Title: Hex2Cer 16:0

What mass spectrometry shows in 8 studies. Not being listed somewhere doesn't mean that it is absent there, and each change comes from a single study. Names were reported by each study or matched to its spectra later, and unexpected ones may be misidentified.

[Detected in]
• blood plasma (Homo sapiens) [3 studies]
• blood serum (Homo sapiens) [1 study]
• umbilical cord blood plasma (Homo sapiens) [1 study]
• T-47D cells (Homo sapiens) [1 study]
• A549 cells (Homo sapiens) [1 study]
• bone marrow-derived macrophages (Mus musculus) [1 study]

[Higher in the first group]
• TLR2 ligand (48 h) vs untreated [bone marrow-derived macrophages from male C57BL/6J mice]: 1.7× (n=4)
• TLR3 ligand (48 h) vs untreated [bone marrow-derived macrophages from male C57BL/6J mice]: 2.2× (n=4)
• TLR4 ligand (48 h) vs untreated [bone marrow-derived macrophages from male C57BL/6J mice]: 2.1× (n=4)
• TLR9 ligand (48 h) vs untreated [bone marrow-derived macrophages from male C57BL/6J mice]: 5.5× (n=4); this study has 2 more such comparisons
• TLR2 ligand (24 h) vs untreated [bone marrow-derived macrophages differentiated in culture from C57BL/6J mice]: 2× (n=4)
• TLR3 ligand (24 h) vs untreated [bone marrow-derived macrophages differentiated in culture from C57BL/6J mice]: 2.9× (n=4)
• TLR4 ligand (24 h) vs untreated [bone marrow-derived macrophages differentiated in culture from C57BL/6J mice]: 2.6× (n=4)
• TLR7 ligand (24 h) vs untreated [bone marrow-derived macrophages differentiated in culture from C57BL/6J mice]: 4.1× (n=4); this study has 6 more such comparisons
• TLR2 ligand (48 h) vs untreated, wild type [bone marrow-derived macrophages from C57BL/6J mice]: 2.2× (n=4)
• TLR3 ligand (48 h) vs untreated, wild type [bone marrow-derived macrophages from C57BL/6J mice]: 2.2× (n=3)
• TLR4 ligand (48 h) vs untreated, wild type [bone marrow-derived macrophages from C57BL/6J mice]: 2.6× (n=4)
• TLR2 ligand (48 h) vs untreated [bone marrow-derived macrophages from C57BL/6J mice]: 1.8× (n=4)
• TLR3 ligand (48 h) vs untreated [bone marrow-derived macrophages from C57BL/6J mice]: 2.5× (n=4)
• TLR4 ligand (48 h) vs untreated [bone marrow-derived macrophages from C57BL/6J mice]: 1.9× (n=4)
• TLR7 ligand (48 h) vs untreated [bone marrow-derived macrophages from C57BL/6J mice]: 2.8× (n=4); this study has 2 more such comparisons
• interferon-beta vs untreated [bone marrow-derived macrophages from C57BL/6J mice, wild-type]: 2.2× (n=4)
• TLR3 ligand vs untreated [bone marrow-derived macrophages from C57BL/6J mice, wild-type]: 2.7× (n=4)
• TLR4 ligand vs untreated [bone marrow-derived macrophages from C57BL/6J mice, wild-type]: 6× (n=4)
• giredestrant (1 nM, 7 days) vs DMSO [human T-47D breast cancer cells]: 4× (n=4)
• palbociclib (200 nM, 7 days) vs DMSO [human T-47D breast cancer cells]: 1.8× (n=4)
• giredestrant plus palbociclib (7 days) vs DMSO [human T-47D breast cancer cells]: 4.7× (n=4)

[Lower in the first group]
• palbociclib (200 nM, 7 days) vs DMSO [human MCF-7 breast cancer cells]: 1.7× (n=4)